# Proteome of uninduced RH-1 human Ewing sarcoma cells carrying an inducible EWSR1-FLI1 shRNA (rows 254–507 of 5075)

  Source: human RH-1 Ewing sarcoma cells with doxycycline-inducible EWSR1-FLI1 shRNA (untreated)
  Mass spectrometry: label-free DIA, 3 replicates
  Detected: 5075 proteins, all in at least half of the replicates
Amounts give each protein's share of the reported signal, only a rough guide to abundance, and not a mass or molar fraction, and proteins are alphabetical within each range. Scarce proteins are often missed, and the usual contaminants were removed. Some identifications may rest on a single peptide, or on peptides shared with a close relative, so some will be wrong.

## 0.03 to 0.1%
Alanine--tRNA ligase, cytoplasmic (AARS1); Aconitate hydratase, mitochondrial (ACO2); Cytosolic acyl coenzyme A thioester hydrolase (ACOT7); Actin-related protein 3 (ACTR3); Activator of 90 kDa heat shock protein ATPase homolog 1 (AHSA1); THO complex subunit 4 (ALYREF); Annexin A2 (ANXA2); Annexin A5 (ANXA5); AP-2 complex subunit alpha-1 (AP2A1); DNA repair nuclease/redox regulator APEX1 (APEX1); Brefeldin A-inhibited guanine nucleotide-exchange protein 2 (ARFGEF2); Rho GTPase-activating protein 17 (ARHGAP17); Rho GDP-dissociation inhibitor 1 (ARHGDIA); Sodium/potassium-transporting ATPase subunit alpha-1 (ATP1A1); Sarcoplasmic/endoplasmic reticulum calcium ATPase 2 (ATP2A2); Ataxin-10 (ATXN10); Brain acid soluble protein 1 (BASP1); Transcription factor BTF3 (BTF3).
Complement component 1 Q subcomponent-binding protein, mitochondrial (C1QBP); Calcyclin-binding protein (CACYBP); Adenylyl cyclase-associated protein 1 (CAP1); F-actin-capping protein subunit alpha-1 (CAPZA1); F-actin-capping protein subunit beta (CAPZB); Carbonyl reductase [NADPH] 1 (CBR1); Cell cycle and apoptosis regulator protein 2 (CCAR2); CD99 antigen (CD99); Cyclin-dependent kinase 1 (CDK1); Ceramide transfer protein (CERT1); Chromodomain-helicase-DNA-binding protein 4 (CHD4); Chromodomain-helicase-DNA-binding protein 6 (CHD6); Charged multivesicular body protein 4a (CHMP4A); Chordin (CHRD); Cytoskeleton-associated protein 5 (CKAP5); Chloride intracellular channel protein 1 (CLIC1); Chloride intracellular channel protein 4 (CLIC4); Calponin-2 (CNN2).
Coatomer subunit alpha (COPA); Coatomer subunit beta (COPB1); Coatomer subunit beta' (COPB2); Cellular retinoic acid-binding protein 1 (CRABP1); Cold shock domain-containing protein E1 (CSDE1); CTP synthase 1 (CTPS1); Cathepsin D (CTSD); Drebrin (DBN1); Dynactin subunit 1 (DCTN1); DNA damage-binding protein 1 (DDB1); Dolichyl-diphosphooligosaccharide--protein glycosyltransferase 48 kDa subunit (DDOST); ATP-dependent RNA helicase DDX1 (DDX1); Probable ATP-dependent RNA helicase DDX17 (DDX17); ATP-dependent RNA helicase DDX18 (DDX18); Diacylglycerol O-acyltransferase 1 (DGAT1); Dihydrolipoyl dehydrogenase, mitochondrial (DLD); DnaJ homolog subfamily A member 1 (DNAJA1); DnaJ homolog subfamily B member 1 (DNAJB1).
Dynamin-1-like protein (DNM1L); Elongation factor 1-alpha 1 (EEF1A1); Elongation factor 1-beta (EEF1B2); Eukaryotic translation initiation factor 2 subunit 1 (EIF2S1); Eukaryotic translation initiation factor 2 subunit 2 (EIF2S2); Eukaryotic translation initiation factor 3 subunit D (EIF3D); Eukaryotic translation initiation factor 3 subunit E (EIF3E); Eukaryotic translation initiation factor 3 subunit G (EIF3G); Eukaryotic translation initiation factor 3 subunit I (EIF3I); Eukaryotic initiation factor 4A-III (EIF4A3); Eukaryotic translation initiation factor 5A-1 (EIF5A); ELAV-like protein 1 (ELAVL1); Echinoderm microtubule-associated protein-like 4 (EML4); Epiplakin (EPPK1); Extended synaptotagmin-1 (ESYT1); Eukaryotic peptide chain release factor subunit 1 (ETF1); Phenylalanine--tRNA ligase beta subunit (FARSB); rRNA 2'-O-methyltransferase fibrillarin (FBL).
Filamin-B (FLNB); Far upstream element-binding protein 1 (FUBP1); RNA-binding protein FUS (FUS); Ras GTPase-activating protein-binding protein 1 (G3BP1); Glucose-6-phosphate 1-dehydrogenase (G6PD); Glycine--tRNA ligase (GARS1); Stalled ribosome sensor GCN1 (GCN1); Rab GDP dissociation inhibitor beta (GDI2); Elongation factor G, mitochondrial (GFM1); Golgi apparatus protein 1 (GLG1); Lactoylglutathione lyase (GLO1); Glutaredoxin-3 (GLRX3); Glutathione S-transferase omega-1 (GSTO1); Histone H3.3 (H3-3A); Histone H3.1 (H3C1); Histone H3.2 (H3C15); Trifunctional enzyme subunit alpha, mitochondrial (HADHA); Trifunctional enzyme subunit beta, mitochondrial (HADHB).
High mobility group protein B2 (HMGB2); High mobility group protein B3 (HMGB3); Heterogeneous nuclear ribonucleoprotein A0 (HNRNPA0); Heterogeneous nuclear ribonucleoprotein A3 (HNRNPA3); Heterogeneous nuclear ribonucleoprotein D-like (HNRNPDL); Heterogeneous nuclear ribonucleoprotein U-like protein 2 (HNRNPUL2); Peroxisomal multifunctional enzyme type 2 (HSD17B4); Putative heat shock protein HSP 90-beta 2 (HSP90AB2P); Heat shock protein beta-1 (HSPB1); Hypoxia up-regulated protein 1 (HYOU1); MICOS complex subunit MIC60 (IMMT); Inosine-5'-monophosphate dehydrogenase 2 (IMPDH2); Importin-7 (IPO7); Integrin alpha-6 (ITGA6); KH domain-containing, RNA-binding, signal transduction-associated protein 1 (KHDRBS1); Far upstream element-binding protein 2 (KHSRP); Importin subunit alpha-1 (KPNA2); Cytosol aminopeptidase (LAP3).
La-related protein 1 (LARP1); Lysosomal cobalamin transport escort protein LMBD1 (LMBRD1); Prelamin-A/C (LMNA); Lamin-B2 (LMNB2); Leucine-rich repeat-containing protein 59 (LRRC59); Core histone macro-H2A.1 (MACROH2A1); Melanoma-associated antigen D2 (MAGED2); Melanoma-associated antigen E1 (MAGEE1); Microtubule-associated protein 4 (MAP4); Malate dehydrogenase, cytoplasmic (MDH1); Proliferation marker protein Ki-67 (MKI67); Metastasis-associated protein MTA2 (MTA2); Myosin-10 (MYH10); Asparagine--tRNA ligase, cytoplasmic (NARS1); Condensin complex subunit 1 (NCAPD2); Nestin (NES); Nucleolar protein 56 (NOP56); Nucleolar protein 58 (NOP58).
Nardilysin (NRDC); Nuclear mitotic apparatus protein 1 (NUMA1); Obg-like ATPase 1 (OLA1); Polyadenylate-binding protein 1 (PABPC1); Parkinson disease protein 7 (PARK7); Proliferating cell nuclear antigen (PCNA); Protein RRP5 homolog (PDCD11); Programmed cell death 6-interacting protein (PDCD6IP); Sister chromatid cohesion protein PDS5 homolog B (PDS5B); Phosphatidylethanolamine-binding protein 1 (PEBP1); Phosphoribosylformylglycinamidine synthase (PFAS); ATP-dependent 6-phosphofructokinase, muscle type (PFKM); ATP-dependent 6-phosphofructokinase, platelet type (PFKP); Phosphoglucomutase-1 (PGM1); Inorganic pyrophosphatase (PPA1); Peptidyl-prolyl cis-trans isomerase B (PPIB); Serine/threonine-protein phosphatase 2A 65 kDa regulatory subunit A alpha isoform (PPP2R1A); Peroxiredoxin-2 (PRDX2).
Thioredoxin-dependent peroxide reductase, mitochondrial (PRDX3); Phosphatidylinositol 3,4,5-trisphosphate-dependent Rac exchanger 1 protein (PREX1); Pre-mRNA-processing factor 19 (PRPF19); Phosphoserine aminotransferase (PSAT1); Proteasome subunit alpha type-1 (PSMA1); Proteasome subunit alpha type-2 (PSMA2); 26S proteasome regulatory subunit 4 (PSMC1); 26S proteasome regulatory subunit 7 (PSMC2); 26S proteasome regulatory subunit 6A (PSMC3); 26S proteasome regulatory subunit 6B (PSMC4); 26S proteasome regulatory subunit 8 (PSMC5); 26S proteasome regulatory subunit 10B (PSMC6); 26S proteasome non-ATPase regulatory subunit 1 (PSMD1); 26S proteasome non-ATPase regulatory subunit 2 (PSMD2); 26S proteasome non-ATPase regulatory subunit 3 (PSMD3); Prothymosin alpha (PTMA); Poly(U)-binding-splicing factor PUF60 (PUF60); Ras-related protein Rab-7a (RAB7A).
E3 SUMO-protein ligase RanBP2 (RANBP2); Ran GTPase-activating protein 1 (RANGAP1); Arginine--tRNA ligase, cytoplasmic (RARS1); Histone-binding protein RBBP4 (RBBP4); Probable RNA-binding protein 46 (RBM46); Regulator of chromosome condensation (RCC1); Protein RCC2 (RCC2); Ribonuclease inhibitor (RNH1); Replication protein A 70 kDa DNA-binding subunit (RPA1); Large ribosomal subunit protein uL16 (RPL10); Large ribosomal subunit protein uL1 (RPL10A); Large ribosomal subunit protein uL13 (RPL13A); Large ribosomal subunit protein uL22 (RPL17); Large ribosomal subunit protein eL20 (RPL18A); Large ribosomal subunit protein eL19 (RPL19); Large ribosomal subunit protein eL21 (RPL21); Large ribosomal subunit protein eL24 (RPL24); Large ribosomal subunit protein eL29 (RPL29).
Large ribosomal subunit protein eL32 (RPL32); Large ribosomal subunit protein uL29 (RPL35); Large ribosomal subunit protein eL33 (RPL35A); Large ribosomal subunit protein eL36 (RPL36); Dolichyl-diphosphooligosaccharide--protein glycosyltransferase subunit 2 (RPN2); Small ribosomal subunit protein eS10 (RPS10); Small ribosomal subunit protein uS17 (RPS11); Small ribosomal subunit protein uS10 (RPS20); Small ribosomal subunit protein uS12 (RPS23); Small ribosomal subunit protein eS25 (RPS25); Ribosome-binding protein 1 (RRBP1); Ribonucleoside-diphosphate reductase large subunit (RRM1); Lysine-specific demethylase RSBN1L (RSBN1L); RNA-splicing ligase RtcB homolog (RTCB); Reticulon-4 (RTN4); RuvB-like 1 (RUVBL1); RuvB-like 2 (RUVBL2); SUMO-activating enzyme subunit 1 (SAE1).
Serine--tRNA ligase, mitochondrial (SARS2); Saccharopine dehydrogenase-like oxidoreductase (SCCPDH); Protein scribble homolog (SCRIB); Succinate dehydrogenase [ubiquinone] flavoprotein subunit, mitochondrial (SDHA); Serpin H1 (SERPINH1); Protein SET (SET); Splicing factor 3A subunit 1 (SF3A1); Splicing factor 3B subunit 2 (SF3B2); Solute carrier family 12 member 2 (SLC12A2); Structural maintenance of chromosomes protein 1A (SMC1A); Structural maintenance of chromosomes protein 3 (SMC3); Structural maintenance of chromosomes protein 4 (SMC4); Small nuclear ribonucleoprotein Sm D2 (SNRPD2); Small nuclear ribonucleoprotein Sm D3 (SNRPD3); Sorbitol dehydrogenase (SORD); Serine/arginine repetitive matrix protein 2 (SRRM2); Serrate RNA effector molecule homolog (SRRT); Serine/arginine-rich splicing factor 3 (SRSF3).
FACT complex subunit SSRP1 (SSRP1); Double-stranded RNA-binding protein Staufen homolog 1 (STAU1); Stomatin-like protein 2, mitochondrial (STOML2); Serine-threonine kinase receptor-associated protein (STRAP); Protein SGT1 homolog (SUGT1); FACT complex subunit SPT16 (SUPT16H); Transcription elongation factor SPT5 (SUPT5H); Threonine--tRNA ligase 1, cytoplasmic (TARS1); Transferrin receptor protein 1 (TFRC); Mitochondrial import inner membrane translocase subunit TIM50 (TIMM50); Transportin-1 (TNPO1); DNA topoisomerase 1 (TOP1); DNA topoisomerase 2-alpha (TOP2A); Nucleoprotein TPR (TPR); Translin (TSN); Titin (TTN); Tubulin beta-2A chain (TUBB2A); Tubulin beta-3 chain (TUBB3).
Tubulin beta-4B chain (TUBB4B); Tubulin beta-6 chain (TUBB6); Splicing factor U2AF 65 kDa subunit (U2AF2); E3 ubiquitin-protein ligase UBR4 (UBR4); Ubiquitin carboxyl-terminal hydrolase isozyme L1 (UCHL1); UDP-glucose:glycoprotein glucosyltransferase 1 (UGGT1); Regulator of nonsense transcripts 1 (UPF1); Cytochrome b-c1 complex subunit 1, mitochondrial (UQCRC1); Cytochrome b-c1 complex subunit 2, mitochondrial (UQCRC2); Nucleolar pre-ribosomal-associated protein 1 (URB1); Something about silencing protein 10 (UTP3); Utrophin (UTRN); Vinculin (VCL); Non-selective voltage-gated ion channel VDAC2 (VDAC2); WD repeat-containing protein 1 (WDR1); Y-box-binding protein 3 (YBX3); 14-3-3 protein gamma (YWHAG); 14-3-3 protein eta (YWHAH).
Zinc finger CCCH domain-containing protein 15 (ZC3H15); MYND-type zinc finger-containing chromatin reader ZMYND8 (ZMYND8).